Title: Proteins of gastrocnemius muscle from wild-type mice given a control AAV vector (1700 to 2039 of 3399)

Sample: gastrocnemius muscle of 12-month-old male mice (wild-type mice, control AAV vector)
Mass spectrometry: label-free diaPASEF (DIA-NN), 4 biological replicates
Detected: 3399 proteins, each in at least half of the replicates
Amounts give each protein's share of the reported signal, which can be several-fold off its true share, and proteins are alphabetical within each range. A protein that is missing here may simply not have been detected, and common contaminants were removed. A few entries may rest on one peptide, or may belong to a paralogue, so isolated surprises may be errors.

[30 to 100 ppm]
Aarsd1, Alanyl-tRNA editing protein Aarsd1 [Q3THG9]
Abcb10, ATP-binding cassette sub-family B member 10, mitochondrial [Q9JI39]
Abcg2, Broad substrate specificity ATP-binding cassette transporter ABCG2 [Q7TMS5]
Ache, Acetylcholinesterase [P21836]
Acp6, Lysophosphatidic acid phosphatase type 6 [Q8BP40]
Actr1b, Beta-centractin [Q8R5C5]
Adprh, ADP-ribosylhydrolase ARH1 [P54923]
Ak4, Adenylate kinase 4, mitochondrial [Q9WUR9]
Akr1e2, 1,5-anhydro-D-fructose reductase [Q9DCT1]
Akt2, RAC-beta serine/threonine-protein kinase [Q60823]
Aldh5a1, Succinate-semialdehyde dehydrogenase, mitochondrial [Q8BWF0]
Alpk3, Alpha-protein kinase 3 [Q924C5]
Alyref, THO complex subunit 4 [O08583]
Amacr, Alpha-methylacyl-CoA racemase [O09174]
Anapc1, Anaphase-promoting complex subunit 1 [P53995]
Ank2, Ankyrin-2 [Q8C8R3]
Anp32a, Acidic leucine-rich nuclear phosphoprotein 32 family member A [O35381]
Ap1b1/Ap2b1, AP-1 complex subunit beta-1 [O35643]
Arcn1, Coatomer subunit delta [Q5XJY5]
Arih2, E3 ubiquitin-protein ligase ARIH2 [Q9Z1K6]
Arl1, ADP-ribosylation factor-like protein 1 [P61211]
Arpp19/Ensa, cAMP-regulated phosphoprotein 19 [P56212]
Atp8a1, Phospholipid-transporting ATPase IA [P70704]
Atxn2l, Ataxin-2-like protein [Q7TQH0]
Aup1, Lipid droplet-regulating VLDL assembly factor AUP1 [P70295]
Bag6, Large proline-rich protein BAG6 [Q9Z1R2]
Bcap29, B-cell receptor-associated protein 29 [Q61334]
Bola3, BolA-like protein 3 [Q8CEI1]
Btf3, Transcription factor BTF3 [Q64152]
Camk1, Calcium/calmodulin-dependent protein kinase type 1 [Q91YS8]
Cap1, Adenylyl cyclase-associated protein 1 [P40124]
Cars1, Cysteine--tRNA ligase, cytoplasmic [Q9ER72]
Cast, Calpastatin [P51125]
Ccdc43, Coiled-coil domain-containing protein 43 [Q9CR29]
Ccdc9, Coiled-coil domain-containing protein 9 [Q8VC31]
Ccz1, Vacuolar fusion protein CCZ1 homolog [Q8C1Y8]
Cd34, Hematopoietic progenitor cell antigen CD34 [Q64314]
Cd38, ADP-ribosyl cyclase/cyclic ADP-ribose hydrolase 1 [P56528]
Cdc42, Cell division control protein 42 homolog [P60766]
Chpt1, Cholinephosphotransferase 1 [Q8C025]
Clic1, Chloride intracellular channel protein 1 [Q9Z1Q5]
Clic4, Chloride intracellular channel protein 4 [Q9QYB1]
Clint1, Clathrin interactor 1 [Q99KN9]
Clpp, ATP-dependent Clp protease proteolytic subunit, mitochondrial [O88696]
Col18a1, Collagen alpha-1(XVIII) chain [P39061]
Col5a1, Collagen alpha-1(V) chain [O88207]
Cope, Coatomer subunit epsilon [O89079]
Cpq, Carboxypeptidase Q [Q9WVJ3]
Crym, Ketimine reductase mu-crystallin [O54983]
Csnk1a1, Casein kinase I isoform alpha [Q8BK63]
Dcps, m7GpppX diphosphatase [Q9DAR7]
Dctn3, Dynactin subunit 3 [Q9Z0Y1]
Ddah1, N(G),N(G)-dimethylarginine dimethylaminohydrolase 1 [Q9CWS0]
Ddah2/Ddah1, Putative hydrolase DDAH2 [Q99LD8]
Ddx17/Ddx5, Probable ATP-dependent RNA helicase DDX17 [Q501J6]
Deptor, DEP domain-containing mTOR-interacting protein [Q570Y9]
Dhodh, Dihydroorotate dehydrogenase (quinone), mitochondrial [O35435]
Dhps, Deoxyhypusine synthase [Q3TXU5]
Dhrs11, Dehydrogenase/reductase SDR family member 11 [Q3U0B3]
Dmac2l, ATP synthase subunit s, mitochondrial [Q9CRA7]
Dnaja4, DnaJ homolog subfamily A member 4 [Q9JMC3]
Dpp9, Dipeptidyl peptidase 9 [Q8BVG4]
Dst, Dystonin [Q91ZU6]
Ecsit, Evolutionarily conserved signaling intermediate in Toll pathway, mitochondrial [Q9QZH6]
Edf1, Endothelial differentiation-related factor 1 [Q9JMG1]
Eif2b1, Translation initiation factor eIF2B subunit alpha [Q99LC8]
Eif3g, Eukaryotic translation initiation factor 3 subunit G [Q9Z1D1]
Eif4e3, Eukaryotic translation initiation factor 4E type 3 [Q9DBB5]
Elavl1, ELAV-like protein 1 [P70372]
Emc4, ER membrane protein complex subunit 4 [Q9CZX9]
Enoph1, Enolase-phosphatase E1 [Q8BGB7]
Enpp4, Bis(5'-adenosyl)-triphosphatase enpp4 [Q8BTJ4]
Epb41l2, Band 4.1-like protein 2 [O70318]
Ephx1, Epoxide hydrolase 1 [Q9D379]
Erap1, Endoplasmic reticulum aminopeptidase 1 [Q9EQH2]
Ergic1, Endoplasmic reticulum-Golgi intermediate compartment protein 1 [Q9DC16]
Erp29, Endoplasmic reticulum resident protein 29 [P57759]
Esyt1, Extended synaptotagmin-1 [Q3U7R1]
F13a1, Coagulation factor XIII A chain [Q8BH61]
Fam114a2, Protein FAM114A2 [Q8VE88]
Fbxo40, F-box only protein 40 [P62932]
Fkbp4, Peptidyl-prolyl cis-trans isomerase FKBP4 [P30416]
Flad1, FAD synthase [Q8R123]
Flot1, Flotillin-1 [O08917]
Fn3krp, Ketosamine-3-kinase [Q8K274]
Gfm2, Ribosome-releasing factor 2, mitochondrial [Q8R2Q4]
Gmppb, Mannose-1-phosphate guanylyltransferase catalytic subunit beta [Q8BTZ7]
Gpcpd1, Glycerophosphocholine phosphodiesterase GPCPD1 [Q8C0L9]
Gstm3, Glutathione S-transferase Mu 3 [P19639]
Guk1, Guanylate kinase [Q64520]
H1-0, Histone H1.0 [P10922]
Hccs, Holocytochrome c-type synthase [P53702]
Hdlbp, Vigilin [Q8VDJ3]
Hectd1, E3 ubiquitin-protein ligase HECTD1 [Q69ZR2]
Herc4, Probable E3 ubiquitin-protein ligase HERC4 [Q6PAV2]
Hif1an, Hypoxia-inducible factor 1-alpha inhibitor [Q8BLR9]
Hmgb2, High mobility group protein B2 [P30681]
Homer2/Homer1, Homer protein homolog 2 [Q9QWW1]
Hook3, Protein Hook homolog 3 [Q8BUK6]
Hsph1, Heat shock protein 105 kDa [Q61699]
Hyou1, Hypoxia up-regulated protein 1 [Q9JKR6]
Ighm, Immunoglobulin heavy constant mu [P01872]
Igkc, Immunoglobulin kappa constant [P01837]
Ilf3, Interleukin enhancer-binding factor 3 [Q9Z1X4]
Impdh2, Inosine-5'-monophosphate dehydrogenase 2 [P24547]
Inf2, Inverted formin-2 [Q0GNC1]
Inhca, Inhibitor of carbonic anhydrase [Q9DBD0]
Inmt, Indolethylamine N-methyltransferase [P40936]
Inppl1, Phosphatidylinositol 3,4,5-trisphosphate 5-phosphatase 2 [Q6P549]
Itih1, Inter-alpha-trypsin inhibitor heavy chain H1 [Q61702]
Itih2, Inter-alpha-trypsin inhibitor heavy chain H2 [Q61703]
Itih3, Inter-alpha-trypsin inhibitor heavy chain H3 [Q61704]
Kpna6/Kpna1, Importin subunit alpha-7 [O35345]
Krt19/Krt15/Krt14/…, Keratin, type I cytoskeletal 19 [P19001]
Ksr1, Kinase suppressor of Ras 1 [Q61097]
Lama4, Laminin subunit alpha-4 [P97927]
Lamtor1, Ragulator complex protein LAMTOR1 [Q9CQ22]
Larp4, La-related protein 4 [Q8BWW4]
Lasp1, LIM and SH3 domain protein 1 [Q61792]
Lclat1, Lysocardiolipin acyltransferase 1 [Q3UN02]
Lyrm7, Complex III assembly factor LYRM7 [Q9DA03]
Maip1, m-AAA protease-interacting protein 1, mitochondrial [Q8BHE8]
Map2k2, Dual specificity mitogen-activated protein kinase kinase 2 [Q63932]
Map2k3, Dual specificity mitogen-activated protein kinase kinase 3 [O09110]
Mapre3/Mapre2, Microtubule-associated protein RP/EB family member 3 [Q6PER3]
Mars1, Methionine--tRNA ligase, cytoplasmic [Q68FL6]
Mavs, Mitochondrial antiviral-signaling protein [Q8VCF0]
Mesd, LRP chaperone MESD [Q9ERE7]
Mettl21c, Protein-lysine methyltransferase METTL21C [Q8BLU2]
Mettl26, Methyltransferase-like 26 [Q9DCS2]
Mfn1, Mitofusin-1 [Q811U4]
Micu3, Calcium uptake protein 3, mitochondrial [Q9CTY5]
Mmab, Corrinoid adenosyltransferase MMAB [Q9D273]
Mrpl11, Large ribosomal subunit protein uL11m [Q9CQF0]
Mrpl30, Large ribosomal subunit protein uL30m [Q9D7N6]
Mrpl39, Large ribosomal subunit protein mL39 [Q9JKF7]
Mrpl44, Large ribosomal subunit protein mL44 [Q9CY73]
Mrpl50, Large ribosomal subunit protein mL50 [Q8VDT9]
Mrpl53, Large ribosomal subunit protein mL53 [Q9D1H8]
Mrpl58, Large ribosomal subunit protein mL62 [Q8R035]
Mrps10, Small ribosomal subunit protein uS10m [Q80ZK0]
Mrps11, Small ribosomal subunit protein uS11m [Q9DCA2]
Mterf2, Transcription termination factor 2, mitochondrial [Q8BKY8]
Mtpn, Myotrophin [P62774]
Myl6b, Myosin light chain 6B [Q8CI43]
Myof, Myoferlin [Q69ZN7]
Myorg, Myogenesis-regulating glycosidase [Q69ZQ1]
Naa25, N-alpha-acetyltransferase 25, NatB auxiliary subunit [Q8BWZ3]
Nae1, NEDD8-activating enzyme E1 regulatory subunit [Q8VBW6]
Ndrg1, Protein NDRG1 [Q62433]
Ndufaf3, NADH dehydrogenase [ubiquinone] 1 alpha subcomplex assembly factor 3 [Q9JKL4]
Ndufaf4, NADH dehydrogenase [ubiquinone] 1 alpha subcomplex assembly factor 4 [Q9D1H6]
Nenf, Neudesin [Q9CQ45]
Nfu1, NFU1 iron-sulfur cluster scaffold homolog, mitochondrial [Q9QZ23]
Nhlrc1, E3 ubiquitin-protein ligase NHLRC1 [Q8BR37]
Nop2, 28S rRNA (cytosine-C(5))-methyltransferase [Q922K7]
Nos1, Nitric oxide synthase 1 [Q9Z0J4]
Nudc, Nuclear migration protein nudC [O35685]
Nudt16, U8 snoRNA-decapping enzyme [Q6P3D0]
Nudt19, Acyl-coenzyme A diphosphatase NUDT19 [P11930]
Nudt6, Nucleoside diphosphate-linked moiety X motif 6 [Q8CH40]
Nudt7, Peroxisomal coenzyme A diphosphatase NUDT7 [Q99P30]
Nup133, Nuclear pore complex protein Nup133 [Q8R0G9]
Nxn, Nucleoredoxin [P97346]
Ogt, UDP-N-acetylglucosamine--peptide N-acetylglucosaminyltransferase 110 kDa subunit [Q8CGY8]
Osbpl1a, Oxysterol-binding protein-related protein 1 [Q91XL9]
Ostn, Osteocrin [P61364]
Otud4, OTU domain-containing protein 4 [B2RRE7]
Otud6b, Deubiquitinase OTUD6B [Q8K2H2]
Pa2g4, Proliferation-associated protein 2G4 [P50580]
Palld, Palladin [Q9ET54]
Pals2, Protein PALS2 [Q9JLB0]
Pam16, Mitochondrial import inner membrane translocase subunit TIM16 [Q9CQV1]
Parvb, Beta-parvin [Q9ES46]
Pde2a, cGMP-dependent 3',5'-cyclic phosphodiesterase [Q922S4]
Pdia4, Protein disulfide-isomerase A4 [P08003]
Pelo, Protein pelota homolog [Q80X73]
Pex11b, Peroxisomal membrane protein 11B [Q9Z210]
Pfdn1, Prefoldin subunit 1 [Q9CWM4]
Pgm2l1, Glucose 1,6-bisphosphate synthase [Q8CAA7]
Pgm3, Phosphoacetylglucosamine mutase [Q9CYR6]
Phyhd1, Phytanoyl-CoA dioxygenase domain-containing protein 1 [Q9DB26]
Picalm, Phosphatidylinositol-binding clathrin assembly protein [Q7M6Y3]
Pin4, Peptidyl-prolyl cis-trans isomerase NIMA-interacting 4 [Q9CWW6]
Plcl1, Inactive phospholipase C-like protein 1 [Q3USB7]
Poglut1, Protein O-glucosyltransferase 1 [Q8BYB9]
Ppic, Peptidyl-prolyl cis-trans isomerase C [P30412]
Ppil1, Peptidyl-prolyl cis-trans isomerase-like 1 [Q9D0W5]
Ppox, Protoporphyrinogen oxidase [P51175]
Ppp1r12a, Protein phosphatase 1 regulatory subunit 12A [Q9DBR7]
Ppp1r12b, Protein phosphatase 1 regulatory subunit 12B [Q8BG95]
Pptc7, Protein phosphatase PTC7 homolog [Q6NVE9]
Prmt1, Protein arginine N-methyltransferase 1 [Q9JIF0]
Psme2, Proteasome activator complex subunit 2 [P97372]
Psmg3, Proteasome assembly chaperone 3 [Q9CZH3]
Ptgr3, Prostaglandin reductase-3 [Q8BGC4]
Ptms, Parathymosin [Q9D0J8]
Ptpmt1, Phosphatidylglycerophosphatase and protein-tyrosine phosphatase 1 [Q66GT5]
Q91V76, Ester hydrolase C11orf54 homolog
Rab3c/Rab3b, Ras-related protein Rab-3C [P62823]
Rad23b, UV excision repair protein RAD23 homolog B [P54728]
Ranbp2, E3 SUMO-protein ligase RanBP2 [Q9ERU9]
Rbbp7, Histone-binding protein RBBP7 [Q60973]
Rbmxl1/Rbmx, RNA binding motif protein, X-linked-like-1 [Q91VM5]
Rcn2, Reticulocalbin-2 [Q8BP92]
Rdh12, Retinol dehydrogenase 12 [Q8BYK4]
Rhot1, Mitochondrial Rho GTPase 1 [Q8BG51]
Rida, 2-iminobutanoate/2-iminopropanoate deaminase [P52760]
Rnls, Renalase [A7RDN6]
Rnpep, Aminopeptidase B [Q8VCT3]
Rock2, Rho-associated protein kinase 2 [P70336]
Rpl30, Large ribosomal subunit protein eL30 [P62889]
Rpl32, Large ribosomal subunit protein eL32 [P62911]
Rpl34, Large ribosomal subunit protein eL34 [Q9D1R9]
Rpl36, Large ribosomal subunit protein eL36 [P47964]
Rrm1, Ribonucleoside-diphosphate reductase large subunit [P07742]
S100a9, Protein S100-A9 [P31725]
Saraf, Store-operated calcium entry-associated regulatory factor [Q8R3Q0]
Sars2, Serine--tRNA ligase, mitochondrial [Q9JJL8]
Sccpdh, Saccharopine dehydrogenase-like oxidoreductase [Q8R127]
Scly, Selenocysteine lyase [Q9JLI6]
Sco2, Protein SCO2 homolog, mitochondrial [Q8VCL2]
Sdf2, Stromal cell-derived factor 2 [Q9DCT5]
Selenot, Thioredoxin reductase-like selenoprotein T [P62342]
Sephs1, Selenide, water dikinase 1 [Q8BH69]
Septin11, Septin-11 [Q8C1B7]
Serpina6, Corticosteroid-binding globulin [Q06770]
Sgta, Small glutamine-rich tetratricopeptide repeat-containing protein alpha [Q8BJU0]
Sh3bgrl3, SH3 domain-binding glutamic acid-rich-like protein 3 [Q91VW3]
Skp1, S-phase kinase-associated protein 1 [Q9WTX5]
Slc25a46, Mitochondrial outer membrane protein SLC25A46 [Q9CQS4]
Slc2a1, Solute carrier family 2, facilitated glucose transporter member 1 [P17809]
Slc41a3, Solute carrier family 41 member 3 [Q921R8]
Slc8a3, Sodium/calcium exchanger 3 [S4R2P9]
Smim20, Small integral membrane protein 20 [D3Z7Q2]
Smox, Spermine oxidase [Q99K82]
Snap23, Synaptosomal-associated protein 23 [O09044]
Sncg, Gamma-synuclein [Q9Z0F7]
Sntb2, Beta-2-syntrophin [Q61235]
Snx3, Sorting nexin-3 [O70492]
Sorbs1, Sorbin and SH3 domain-containing protein 1 [Q62417]
Spcs2, Signal peptidase complex subunit 2 [Q9CYN2]
Spg7, Mitochondrial inner membrane m-AAA protease component paraplegin [Q3ULF4]
Sqstm1, Sequestosome-1 [Q64337]
Sra1, Steroid receptor RNA activator 1 [Q80VJ2]
Stk38, Serine/threonine-protein kinase 38 [Q91VJ4]
Stk38l, Serine/threonine-protein kinase 38-like [Q7TSE6]
Strn3, Striatin-3 [Q9ERG2]
Stt3a, Dolichyl-diphosphooligosaccharide--protein glycosyltransferase subunit STT3A [P46978]
Stt3b, Dolichyl-diphosphooligosaccharide--protein glycosyltransferase subunit STT3B [Q3TDQ1]
Stx4, Syntaxin-4 [P70452]
Sync, Syncoilin [Q9EPM5]
Syngr1, Synaptogyrin-1 [O55100]
Syngr2, Synaptogyrin-2 [O55101]
Tagln2, Transgelin-2 [Q9WVA4]
Tfam, Transcription factor A, mitochondrial [P40630]
Thtpa, Thiamine-triphosphatase [Q8JZL3]
Tinagl1, Tubulointerstitial nephritis antigen-like [Q99JR5]
Tiprl, TIP41-like protein [Q8BH58]
Tkt, Transketolase [P40142]
Tmbim6, Bax inhibitor 1 [Q9D2C7]
Tmlhe, Trimethyllysine dioxygenase, mitochondrial [Q91ZE0]
Tmx4, Thioredoxin-related transmembrane protein 4 [Q8C0L0]
Tomm22, Mitochondrial import receptor subunit TOM22 homolog [Q9CPQ3]
Trappc5, Trafficking protein particle complex subunit 5 [Q9CQA1]
Trnt1, CCA tRNA nucleotidyltransferase 1, mitochondrial [Q8K1J6]
Txndc12, Thioredoxin domain-containing protein 12 [Q9CQU0]
Uap1l1, UDP-N-acetylhexosamine pyrophosphorylase-like protein 1 [Q3TW96]
Uba3, NEDD8-activating enzyme E1 catalytic subunit [Q8C878]
Ube2d1, Ubiquitin-conjugating enzyme E2 D1 [P61080]
Ube2v2, Ubiquitin-conjugating enzyme E2 variant 2 [Q9D2M8]
Ubqln1, Ubiquilin-1 [Q8R317]
Ubqln2, Ubiquilin-2 [Q9QZM0]
Ubr4, E3 ubiquitin-protein ligase UBR4 [A2AN08]
Ucp3, Putative mitochondrial transporter UCP3 [P56501]
Ufsp2, Ufm1-specific protease 2 [Q99K23]
Vat1, Synaptic vesicle membrane protein VAT-1 homolog [Q62465]
Vbp1, Prefoldin subunit 3 [P61759]
Vldlr, Very low-density lipoprotein receptor [P98156]
Vps37a, Vacuolar protein sorting-associated protein 37A [Q8CHS8]
Wdr45b, WD repeat domain phosphoinositide-interacting protein 3 [Q9CR39]
Xirp2, Xin actin-binding repeat-containing protein 2 [Q4U4S6]
Yars2, Tyrosine--tRNA ligase, mitochondrial [Q8BYL4]
Ykt6, Synaptobrevin homolog YKT6 [Q9CQW1]
Yme1l1, ATP-dependent zinc metalloprotease YME1L1 [O88967]
Ythdf3, YTH domain-containing family protein 3 [Q8BYK6]
Ywhah, 14-3-3 protein eta [P68510]

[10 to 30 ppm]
Abcd3, ATP-binding cassette sub-family D member 3 [P55096]
Acox1, Peroxisomal acyl-coenzyme A oxidase 1 [Q9R0H0]
Aip, AH receptor-interacting protein [O08915]
Apex1, DNA repair nuclease/redox regulator APEX1 [P28352]
Arf6, ADP-ribosylation factor 6 [P62331]
Atp6v1e1, V-type proton ATPase subunit E 1 [P50518]
Chmp4b, Charged multivesicular body protein 4b [Q9D8B3]
Cirbp, Cold-inducible RNA-binding protein [P60824]
Copb1, Coatomer subunit beta [Q9JIF7]
Dnajc3, DnaJ homolog subfamily C member 3 [Q91YW3]
Dnm3, Dynamin-3 [Q8BZ98]
Eif3d, Eukaryotic translation initiation factor 3 subunit D [O70194]
Eif4a3, Eukaryotic initiation factor 4A-III [Q91VC3]
Fkbp2, Peptidyl-prolyl cis-trans isomerase FKBP2 [P45878]
Ganab, Neutral alpha-glucosidase AB [Q8BHN3]
Gna11, Guanine nucleotide-binding protein subunit alpha-11 [P21278]
Grb14, Growth factor receptor-bound protein 14 [Q9JLM9]
Hspbp1, Hsp70-binding protein 1 [Q99P31]
Lancl2, LanC-like protein 2 [Q9JJK2]
Lcp1/Pls3, Plastin-2 [Q61233]
Limch1, LIM and calponin homology domains-containing protein 1 [Q3UH68]
Luc7l2, Putative RNA-binding protein Luc7-like 2 [Q7TNC4]
Mapk8/Mapk9, Mitogen-activated protein kinase 8 [Q91Y86]
Matr3, Matrin-3 [Q8K310]
Micos13, MICOS complex subunit MIC13 [Q8R404]
Mocs1, Molybdenum cofactor biosynthesis protein 1 [Q5RKZ7]
Mrpl27, Large ribosomal subunit protein bL27m [Q99N92]
Mrps18b, Small ribosomal subunit protein mS40 [Q99N84]
Mrps23, Small ribosomal subunit protein mS23 [Q8VE22]
mt-Nd2, NADH-ubiquinone oxidoreductase chain 2 [P03893]
Mybbp1a, Myb-binding protein 1A [Q7TPV4]
Ndufaf2, NADH dehydrogenase [ubiquinone] 1 alpha subcomplex assembly factor 2 [Q59J78]
Nhlrc2, NHL repeat-containing protein 2 [Q8BZW8]
Pak2, Serine/threonine-protein kinase PAK 2 [Q8CIN4]
Parl, Presenilin-associated rhomboid-like protein, mitochondrial [Q5XJY4]
Pfdn2, Prefoldin subunit 2 [O70591]
Pls3, Plastin-3 [Q99K51]
Q9CRC3, UPF0235 protein C15orf40 homolog
Rabggta, Geranylgeranyl transferase type-2 subunit alpha [Q9JHK4]
Ruvbl1, RuvB-like 1 [P60122]
Set, Protein SET [Q9EQU5]
Setd3, Actin-histidine N-methyltransferase [Q91WC0]
Setd7, Histone-lysine N-methyltransferase SETD7 [Q8VHL1]
Sun1, SUN domain-containing protein 1 [Q9D666]
Svip, Small VCP/p97-interacting protein [Q3UZP4]
Tmem33, Transmembrane protein 33 [Q9CR67]
Tpd52, Tumor protein D52 [Q62393]
Tpmt, Thiopurine S-methyltransferase [O55060]
Trim16, Tripartite motif-containing protein 16 [Q99PP9]
Ubr3, E3 ubiquitin-protein ligase UBR3 [Q5U430]
Ufm1, Ubiquitin-fold modifier 1 [P61961]
Wls, Protein wntless homolog [Q6DID7]
Xpo1, Exportin-1 [Q6P5F9]